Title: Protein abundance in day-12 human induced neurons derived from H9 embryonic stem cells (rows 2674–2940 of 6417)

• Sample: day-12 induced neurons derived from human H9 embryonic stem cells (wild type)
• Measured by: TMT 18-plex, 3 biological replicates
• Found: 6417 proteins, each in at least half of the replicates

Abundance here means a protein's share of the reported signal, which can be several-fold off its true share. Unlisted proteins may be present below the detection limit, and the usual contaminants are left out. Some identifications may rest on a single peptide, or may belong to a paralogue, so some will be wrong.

Pre-rRNA-processing protein TSR1 homolog (TSR1) [Q2NL82]: 97 ppm; Eukaryotic translation initiation factor 2 subunit 1 (EIF2S1) [P05198]: 97 ppm; Developmentally-regulated GTP-binding protein 1 (DRG1) [Q9Y295]: 97 ppm; PHD finger protein 3 (PHF3) [Q92576]: 97 ppm; Zinc finger BED domain-containing protein 4 (ZBED4) [O75132]: 97 ppm; Nucleoside diphosphate kinase homolog 7 (NME7) [Q9Y5B8]: 97 ppm; Inhibitor of nuclear factor kappa-B kinase subunit alpha (CHUK) [O15111]: 97 ppm; VPS35 endosomal protein-sorting factor-like (VPS35L) [Q7Z3J2]: 97 ppm; CTD small phosphatase-like protein 2 (CTDSPL2) [Q05D32]: 97 ppm; Putative GTP-binding protein 6 (GTPBP6) [O43824]: 97 ppm; ATP-binding cassette sub-family F member 2 (ABCF2) [Q9UG63]: 97 ppm; Phosphoserine phosphatase (PSPH) [P78330]: 97 ppm; MAGUK p55 subfamily member 3 (MPP3) [Q13368]: 97 ppm; Ubiquitin-like domain-containing CTD phosphatase 1 (UBLCP1) [Q8WVY7]: 97 ppm; Armadillo repeat-containing X-linked protein 2 (ARMCX2) [Q7L311]: 97 ppm; Coronin-1A (CORO1A) [P31146]: 97 ppm; Small ribosomal subunit protein mS35 (MRPS35) [P82673]: 97 ppm; N-alpha-acetyltransferase 25, NatB auxiliary subunit (NAA25) [Q14CX7]: 97 ppm; Dolichol-phosphate mannosyltransferase subunit 1 (DPM1) [O60762]: 97 ppm.
Profilin-2 (PFN2) [P35080]: 97 ppm; Dihydroxyacetone phosphate acyltransferase (GNPAT) [O15228]: 97 ppm; GEM-interacting protein (GMIP) [Q9P107]: 96 ppm; Transcription factor COE1 (EBF1) [Q9UH73]: 96 ppm; Aurora kinase B (AURKB) [Q96GD4]: 96 ppm; Ragulator complex protein LAMTOR2 (LAMTOR2) [Q9Y2Q5]: 96 ppm; ADP-ribosylation factor GTPase-activating protein 3 (ARFGAP3) [Q9NP61]: 96 ppm; Ras-related protein Rab-3C (RAB3C) [Q96E17]: 96 ppm; Exostosin-like 3 (EXTL3) [O43909]: 96 ppm; Neuronal cell adhesion molecule (NRCAM) [Q92823]: 96 ppm; Cyclin-dependent kinase 6 (CDK6) [Q00534]: 96 ppm; Amidophosphoribosyltransferase (PPAT) [Q06203]: 96 ppm; Tubulin polymerization-promoting protein family member 3 (TPPP3) [Q9BW30]: 96 ppm; Cysteine desulfurase (NFS1) [Q9Y697]: 96 ppm; Mediator of RNA polymerase II transcription subunit 12 (MED12) [Q93074]: 95 ppm; Phospholipid-transporting ATPase IG (ATP11C) [Q8NB49]: 95 ppm; Vang-like protein 2 (VANGL2) [Q9ULK5]: 95 ppm; Probable ATP-dependent RNA helicase DDX20 (DDX20) [Q9UHI6]: 95 ppm; Flap endonuclease 1 (FEN1) [P39748]: 95 ppm.
RAB7A-interacting MON1-CCZ1 complex subunit 1 (RIMOC1) [A6NDU8]: 95 ppm; Large ribosomal subunit protein eL33 (RPL35A) [P18077]: 95 ppm; Prostaglandin F2 receptor negative regulator (PTGFRN) [Q9P2B2]: 95 ppm; DGAT1/2-independent enzyme synthesizing storage lipids (TMEM68) [Q96MH6]: 95 ppm; Pyruvate dehydrogenase phosphatase regulatory subunit, mitochondrial (PDPR) [Q8NCN5]: 95 ppm; Mitochondrial import inner membrane translocase subunit Tim10 (TIMM10) [P62072]: 95 ppm; Lysine-specific demethylase 4B (KDM4B) [O94953]: 95 ppm; MAP/microtubule affinity-regulating kinase 3 (MARK3) [P27448]: 95 ppm; RAF proto-oncogene serine/threonine-protein kinase (RAF1) [P04049]: 95 ppm; Plexin-A2 (PLXNA2) [O75051]: 95 ppm; Aldo-keto reductase family 1 member C1 (AKR1C1) [Q04828]: 95 ppm; ADP-sugar pyrophosphatase (NUDT5) [Q9UKK9]: 95 ppm; Methyltransferase-like 26 (METTL26) [Q96S19]: 95 ppm; Granule associated Rac and RHOG effector protein 1 (GARRE1) [O15063]: 95 ppm; Neuron-specific calcium-binding protein hippocalcin (HPCA) [P84074]: 95 ppm; NADH-cytochrome b5 reductase 1 (CYB5R1) [Q9UHQ9]: 95 ppm; Homer protein homolog 1 (HOMER1) [Q86YM7]: 94 ppm; RNA polymerase II-associated protein 3 (RPAP3) [Q9H6T3]: 94 ppm; Myosin regulatory light chain 12B (MYL12B) [O14950]: 94 ppm.
Novel acetylcholine receptor chaperone (TMEM35A) [Q53FP2]: 94 ppm; Oxygen-dependent coproporphyrinogen-III oxidase, mitochondrial (CPOX) [P36551]: 94 ppm; Charged multivesicular body protein 4b (CHMP4B) [Q9H444]: 94 ppm; TNF receptor-associated factor 3 (TRAF3) [Q13114]: 94 ppm; Alpha-globin transcription factor CP2 (TFCP2) [Q12800]: 94 ppm; Spatacsin (SPG11) [Q96JI7]: 94 ppm; Golgi membrane protein 1 (GOLM1) [Q8NBJ4]: 94 ppm; Centrosomal protein of 78 kDa (CEP78) [Q5JTW2]: 94 ppm; Spartin (SPART) [Q8N0X7]: 94 ppm; DNA replication complex GINS protein SLD5 (GINS4) [Q9BRT9]: 94 ppm; Chaperone Ric-8A (RIC8A) [Q9NPQ8]: 94 ppm; Procollagen-lysine,2-oxoglutarate 5-dioxygenase 2 (PLOD2) [O00469]: 94 ppm; Lysophospholipase-like protein 1 (LYPLAL1) [Q5VWZ2]: 94 ppm; Glutamine and serine-rich protein 1 (QSER1) [Q2KHR3]: 94 ppm; Armadillo repeat-containing protein 6 (ARMC6) [Q6NXE6]: 94 ppm; Galactosylgalactosylxylosylprotein 3-beta-glucuronosyltransferase 3 (B3GAT3) [O94766]: 94 ppm; Serine/arginine-rich splicing factor 3 (SRSF3) [P84103]: 94 ppm; E3 ubiquitin-protein ligase TRIM21 (TRIM21) [P19474]: 94 ppm; Ribose-phosphate pyrophosphokinase 2 (PRPS2) [P11908]: 93 ppm.
Beta-adrenergic receptor kinase 1 (GRK2) [P25098]: 93 ppm; Solute carrier family 38 member 10 (SLC38A10) [Q9HBR0]: 93 ppm; Pyruvate carboxylase, mitochondrial (PC) [P11498]: 93 ppm; Phosphatidylinositol-3,5-bisphosphate 3-phosphatase MTMR3 (MTMR3) [Q13615]: 93 ppm; Zinc finger protein 385A (ZNF385A) [Q96PM9]: 93 ppm; Methanethiol oxidase (SELENBP1) [Q13228]: 93 ppm; Pre-mRNA-splicing factor SYF1 (XAB2) [Q9HCS7]: 93 ppm; Pre-B-cell leukemia transcription factor-interacting protein 1 (PBXIP1) [Q96AQ6]: 93 ppm; Selenocysteine lyase (SCLY) [Q96I15]: 93 ppm; FAD synthase (FLAD1) [Q8NFF5]: 93 ppm; Cyclin-dependent kinase 13 (CDK13) [Q14004]: 93 ppm; Uncharacterized protein C11orf98 (C11orf98) [E9PRG8]: 93 ppm; ATPase family AAA domain-containing protein 3B (ATAD3B) [Q5T9A4]: 93 ppm; Nuclear pore complex protein Nup50 (NUP50) [Q9UKX7]: 92 ppm; Poly(rC)-binding protein 1 (PCBP1) [Q15365]: 92 ppm; 2-amino-3-ketobutyrate coenzyme A ligase, mitochondrial (GCAT) [O75600]: 92 ppm; Serine/arginine repetitive matrix protein 2 (SRRM2) [Q9UQ35]: 92 ppm; WD repeat and FYVE domain-containing protein 1 (WDFY1) [Q8IWB7]: 92 ppm; Dimethyladenosine transferase (DIMT1) [Q9UNQ2]: 92 ppm.
Elongin-A (ELOA) [Q14241]: 92 ppm; Kinesin-like protein KIF3A (KIF3A) [Q9Y496]: 92 ppm; Mediator of RNA polymerase II transcription subunit 4 (MED4) [Q9NPJ6]: 92 ppm; Retinoic acid-induced protein 1 (RAI1) [Q7Z5J4]: 92 ppm; FAS-associated factor 2 (FAF2) [Q96CS3]: 92 ppm; Splicing factor C9orf78 (C9orf78) [Q9NZ63]: 92 ppm; SEC14 domain and spectrin repeat-containing protein 1 (SESTD1) [Q86VW0]: 92 ppm; Eukaryotic translation initiation factor 3 subunit M (EIF3M) [Q7L2H7]: 92 ppm; Zinc finger CCCH domain-containing protein 13 (ZC3H13) [Q5T200]: 92 ppm; Ribosome biogenesis protein WDR12 (WDR12) [Q9GZL7]: 92 ppm; Protein TANC2 (TANC2) [Q9HCD6]: 92 ppm; Ceramide transfer protein (CERT1) [Q9Y5P4]: 92 ppm; Erlin-1 (ERLIN1) [O75477]: 92 ppm; Epididymis-specific alpha-mannosidase (MAN2B2) [Q9Y2E5]: 92 ppm; Isobutyryl-CoA dehydrogenase, mitochondrial (ACAD8) [Q9UKU7]: 92 ppm; Transcription factor SOX-5 (SOX5) [P35711]: 92 ppm; Ubiquitin-associated protein 1 (UBAP1) [Q9NZ09]: 91 ppm; Histone-lysine N-methyltransferase SETD1A (SETD1A) [O15047]: 91 ppm; Non-structural maintenance of chromosomes element 3 homolog (NSMCE3) [Q96MG7]: 91 ppm.
Vacuolar protein sorting-associated protein 52 homolog (VPS52) [Q8N1B4]: 91 ppm; Superkiller complex protein 8 (SKIC8) [Q9GZS3]: 91 ppm; Trimethylguanosine synthase (TGS1) [Q96RS0]: 91 ppm; Histone-lysine N-methyltransferase EHMT2 (EHMT2) [Q96KQ7]: 91 ppm; Anaphase-promoting complex subunit 7 (ANAPC7) [Q9UJX3]: 91 ppm; Carbonic anhydrase 4 (CA4) [P22748]: 91 ppm; MORC family CW-type zinc finger protein 3 (MORC3) [Q14149]: 91 ppm; 5'-AMP-activated protein kinase subunit beta-1 (PRKAB1) [Q9Y478]: 91 ppm; BTB/POZ domain-containing protein KCTD12 (KCTD12) [Q96CX2]: 91 ppm; Glycogen [starch] synthase, muscle (GYS1) [P13807]: 91 ppm; Zinc finger protein 592 (ZNF592) [Q92610]: 91 ppm; Pumilio homolog 3 (PUM3) [Q15397]: 91 ppm; Leucyl-cystinyl aminopeptidase (LNPEP) [Q9UIQ6]: 91 ppm; Magnesium-dependent phosphatase 1 (MDP1) [Q86V88]: 91 ppm; Tuftelin-interacting protein 11 (TFIP11) [Q9UBB9]: 91 ppm; Parafibromin (CDC73) [Q6P1J9]: 91 ppm; TBC1 domain family member 24 (TBC1D24) [Q9ULP9]: 91 ppm; Charged multivesicular body protein 1a (CHMP1A) [Q9HD42]: 90 ppm; Matrix-remodeling-associated protein 7 (MXRA7) [P84157]: 90 ppm.
Protein transport protein Sec24D (SEC24D) [O94855]: 90 ppm; Vacuolar protein sorting-associated protein 37C (VPS37C) [A5D8V6]: 90 ppm; Centrosomal protein of 131 kDa (CEP131) [Q9UPN4]: 90 ppm; Chromatin modification-related protein MEAF6 (MEAF6) [Q9HAF1]: 90 ppm; Golgi-resident adenosine 3',5'-bisphosphate 3'-phosphatase (BPNT2) [Q9NX62]: 90 ppm; General transcription factor IIE subunit 1 (GTF2E1) [P29083]: 90 ppm; Signal peptide peptidase (HM13) [Q8TCT9]: 90 ppm; Protein NipSnap homolog 1 (NIPSNAP1) [Q9BPW8]: 90 ppm; Maspardin (SPG21) [Q9NZD8]: 90 ppm; Ras GTPase-activating protein 2 (RASA2) [Q15283]: 90 ppm; Inositol polyphosphate 5-phosphatase OCRL (OCRL) [Q01968]: 90 ppm; Spliceosome-associated protein CWC27 homolog (CWC27) [Q6UX04]: 90 ppm; TATA-box-binding protein (TBP) [P20226]: 90 ppm; Importin-4 (IPO4) [Q8TEX9]: 90 ppm; Mitochondrial Rho GTPase 2 (RHOT2) [Q8IXI1]: 90 ppm; Transmembrane and coiled-coil domains protein 1 (TMCC1) [O94876]: 90 ppm; Heme oxygenase 1 (HMOX1) [P09601]: 89 ppm; REST corepressor 3 (RCOR3) [Q9P2K3]: 89 ppm; Phosphatidylinositol 3,4,5-trisphosphate 3-phosphatase and dual-specificity protein phosphatase PTEN (PTEN) [P60484]: 89 ppm.
Exosome complex component RRP43 (EXOSC8) [Q96B26]: 89 ppm; Forkhead box protein K2 (FOXK2) [Q01167]: 89 ppm; Sodium channel regulatory subunit beta-3 (SCN3B) [Q9NY72]: 89 ppm; Selenoprotein N (SELENON) [Q9NZV5]: 89 ppm; Protein arginine N-methyltransferase 3 (PRMT3) [O60678]: 89 ppm; Sialate O-acetylesterase (SIAE) [Q9HAT2]: 89 ppm; Synaptosomal-associated protein 29 (SNAP29) [O95721]: 89 ppm; Haloacid dehalogenase-like hydrolase domain-containing protein 3 (HDHD3) [Q9BSH5]: 89 ppm; Mitochondrial carrier homolog 1 (MTCH1) [Q9NZJ7]: 89 ppm; Nuclear receptor corepressor 1 (NCOR1) [O75376]: 89 ppm; Metabotropic glutamate receptor 2 (GRM2) [Q14416]: 89 ppm; Beta-mannosidase (MANBA) [O00462]: 89 ppm; Neurexin-2 (NRXN2) [Q9P2S2]: 89 ppm; Acyl-coenzyme A thioesterase 2, mitochondrial (ACOT2) [P49753]: 89 ppm; Acylphosphatase-1 (ACYP1) [P07311]: 89 ppm; Bifunctional UDP-N-acetylglucosamine 2-epimerase/N-acetylmannosamine kinase (GNE) [Q9Y223]: 89 ppm; Gamma-aminobutyric acid receptor-associated protein-like 1 (GABARAPL1) [Q9H0R8]: 89 ppm; Dual E2 ubiquitin-conjugating enzyme/E3 ubiquitin-protein ligase BIRC6 (BIRC6) [Q9NR09]: 89 ppm; Tubulin-specific chaperone A (TBCA) [O75347]: 89 ppm.
Tyrosine-protein kinase Fer (FER) [P16591]: 89 ppm; Membrane-bound acylglycerophosphatidylinositol O-acyltransferase MBOAT7 (MBOAT7) [Q96N66]: 89 ppm; CD2-associated protein (CD2AP) [Q9Y5K6]: 89 ppm; Cotranscriptional regulator ARB2A (ARB2A) [Q8WUF8]: 88 ppm; N-alpha-acetyltransferase 16, NatA auxiliary subunit (NAA16) [Q6N069]: 88 ppm; Homeobox protein PKNOX2 (PKNOX2) [Q96KN3]: 88 ppm; PHD finger protein 23 (PHF23) [Q9BUL5]: 88 ppm; Long-chain-fatty-acid--CoA ligase 1 (ACSL1) [P33121]: 88 ppm; UAP56-interacting factor (FYTTD1) [Q96QD9]: 88 ppm; mRNA turnover protein 4 homolog (MRTO4) [Q9UKD2]: 88 ppm; Zinc finger protein 830 (ZNF830) [Q96NB3]: 88 ppm; ATP synthase F(0) complex subunit e, mitochondrial (ATP5ME) [P56385]: 88 ppm; Probable phospholipid-transporting ATPase IIA (ATP9A) [O75110]: 88 ppm; UPF0415 protein C7orf25 (C7orf25) [Q9BPX7]: 87 ppm; Protein O-mannose kinase (POMK) [Q9H5K3]: 87 ppm; Serine hydroxymethyltransferase, cytosolic (SHMT1) [P34896]: 87 ppm; Peptidyl-glycine alpha-amidating monooxygenase (PAM) [P19021]: 87 ppm; 2-hydroxyacyl-CoA lyase 2 (ILVBL) [A1L0T0]: 87 ppm; Vacuolar protein sorting-associated protein 33B (VPS33B) [Q9H267]: 87 ppm.
DNA-directed RNA polymerase I subunit RPA1 (POLR1A) [O95602]: 87 ppm; Trafficking protein particle complex subunit 11 (TRAPPC11) [Q7Z392]: 87 ppm; Pre-mRNA-splicing factor 38B (PRPF38B) [Q5VTL8]: 87 ppm; SPARC (SPARC) [P09486]: 87 ppm; Acyl-coenzyme A thioesterase 13 (ACOT13) [Q9NPJ3]: 87 ppm; Translation initiation factor eIF2B subunit delta (EIF2B4) [Q9UI10]: 87 ppm; Trafficking kinesin-binding protein 1 (TRAK1) [Q9UPV9]: 87 ppm; RNA-binding protein 8A (RBM8A) [Q9Y5S9]: 87 ppm; Zinc finger protein ubi-d4 (DPF2) [Q92785]: 87 ppm; Xyloside xylosyltransferase 1 (XXYLT1) [Q8NBI6]: 87 ppm; GPALPP motifs-containing protein 1 (GPALPP1) [Q8IXQ4]: 87 ppm; Non-homologous end-joining factor 1 (NHEJ1) [Q9H9Q4]: 87 ppm; B-cell receptor-associated protein 31 (BCAP31) [P51572]: 87 ppm; Protein AAR2 homolog (AAR2) [Q9Y312]: 87 ppm; Uncharacterized protein KIAA1671 (KIAA1671) [Q9BY89]: 87 ppm; Unhealthy ribosome biogenesis protein 2 homolog (URB2) [Q14146]: 87 ppm; SWI/SNF-related matrix-associated actin-dependent regulator of chromatin subfamily A-like protein 1 (SMARCAL1) [Q9NZC9]: 86 ppm; Replication protein A 32 kDa subunit (RPA2) [P15927]: 86 ppm; Protein NipSnap homolog 2 (NIPSNAP2) [O75323]: 86 ppm.
Zinc finger C3HC-type protein 1 (ZC3HC1) [Q86WB0]: 86 ppm; Eukaryotic translation initiation factor 3 subunit H (EIF3H) [O15372]: 86 ppm; Actin-related protein 10 (ACTR10) [Q9NZ32]: 86 ppm; E3 ubiquitin-protein ligase Itchy homolog (ITCH) [Q96J02]: 86 ppm; Angiopoietin-related protein 2 (ANGPTL2) [Q9UKU9]: 86 ppm; General transcription factor 3C polypeptide 2 (GTF3C2) [Q8WUA4]: 86 ppm; AP-4 complex subunit mu-1 (AP4M1) [O00189]: 86 ppm; Torsin-1A-interacting protein 2 (TOR1AIP2) [Q8NFQ8]: 86 ppm; AP-1 complex subunit gamma-1 (AP1G1) [O43747]: 86 ppm; Large ribosomal subunit protein eL21 (RPL21) [P46778]: 86 ppm; NADH dehydrogenase [ubiquinone] 1 beta subcomplex subunit 11, mitochondrial (NDUFB11) [Q9NX14]: 86 ppm; CaM kinase-like vesicle-associated protein (CAMKV) [Q8NCB2]: 86 ppm; Ras-related protein Rab-21 (RAB21) [Q9UL25]: 86 ppm; Tudor and KH domain-containing protein (TDRKH) [Q9Y2W6]: 86 ppm; Tricarboxylate transport protein, mitochondrial (SLC25A1) [P53007]: 86 ppm; Large ribosomal subunit protein mL41 (MRPL41) [Q8IXM3]: 86 ppm; Dihydropteridine reductase (QDPR) [P09417]: 85 ppm; E3 ubiquitin-protein ligase RNF114 (RNF114) [Q9Y508]: 85 ppm; Bifunctional methylenetetrahydrofolate dehydrogenase/cyclohydrolase, mitochondrial (MTHFD2) [P13995]: 85 ppm.
NAD-dependent protein deacetylase sirtuin-2 (SIRT2) [Q8IXJ6]: 85 ppm; U3 small nucleolar RNA-associated protein 4 homolog (UTP4) [Q969X6]: 85 ppm; Kinesin-like protein KIF15 (KIF15) [Q9NS87]: 85 ppm; Translation initiation factor eIF2B subunit beta (EIF2B2) [P49770]: 85 ppm; Protein phosphatase 3 catalytic subunit alpha (PPP3CA) [Q08209]: 85 ppm; Acyl-CoA-binding domain-containing protein 6 (ACBD6) [Q9BR61]: 85 ppm; Leucine zipper putative tumor suppressor 1 (LZTS1) [Q9Y250]: 85 ppm; Dynein axonemal assembly factor 5 (DNAAF5) [Q86Y56]: 85 ppm; Centrosome-associated protein CEP250 (CEP250) [Q9BV73]: 85 ppm; Calcium homeostasis endoplasmic reticulum protein (CHERP) [Q8IWX8]: 85 ppm; Germinal-center associated nuclear protein (MCM3AP) [O60318]: 85 ppm; Ubiquitin carboxyl-terminal hydrolase 13 (USP13) [Q92995]: 85 ppm; PHD finger protein 14 (PHF14) [O94880]: 85 ppm; 5-hydroxymethyl-dUMP N-hydrolase (DNPH1) [O43598]: 85 ppm; RNA N(6)-adenosine-methyltransferase METTL16 (METTL16) [Q86W50]: 85 ppm; THO complex subunit 4 (ALYREF) [Q86V81]: 85 ppm; Protein lin-7 homolog C (LIN7C) [Q9NUP9]: 85 ppm; Tetratricopeptide repeat protein 1 (TTC1) [Q99614]: 85 ppm; DCC-interacting protein 13-alpha (APPL1) [Q9UKG1]: 85 ppm.
Sex comb on midleg-like protein 2 (SCML2) [Q9UQR0]: 85 ppm; Glutamate-rich WD repeat-containing protein 1 (GRWD1) [Q9BQ67]: 85 ppm; Phosphatidylinositol 4-kinase type 2-alpha (PI4K2A) [Q9BTU6]: 84 ppm; Lysosomal acid glucosylceramidase (GBA1) [P04062]: 84 ppm; Polymerase delta-interacting protein 2 (POLDIP2) [Q9Y2S7]: 84 ppm; Leucine-rich repeat-containing protein 20 (LRRC20) [Q8TCA0]: 84 ppm; Ras-related protein Rab-10 (RAB10) [P61026]: 84 ppm; Serine/threonine-protein kinase DCLK1 (DCLK1) [O15075]: 84 ppm; Synaptosomal-associated protein 25 (SNAP25) [P60880]: 84 ppm; Proteasome subunit alpha type-5 (PSMA5) [P28066]: 84 ppm; Protein O-glucosyltransferase 3 (POGLUT3) [Q7Z4H8]: 84 ppm; LIM domain-binding protein 1 (LDB1) [Q86U70]: 84 ppm; Constitutive coactivator of PPAR-gamma-like protein 1 (FAM120A) [Q9NZB2]: 84 ppm; Rho guanine nucleotide exchange factor 40 (ARHGEF40) [Q8TER5]: 84 ppm; Serine dehydratase-like (SDSL) [Q96GA7]: 84 ppm; Mitotic spindle assembly checkpoint protein MAD2A (MAD2L1) [Q13257]: 84 ppm; Histone acetyltransferase p300 (EP300) [Q09472]: 83 ppm; Small ribosomal subunit protein eS19 (RPS19) [P39019]: 83 ppm; Laminin subunit beta-2 (LAMB2) [P55268]: 83 ppm.
Glycogen phosphorylase, muscle form (PYGM) [P11217]: 83 ppm.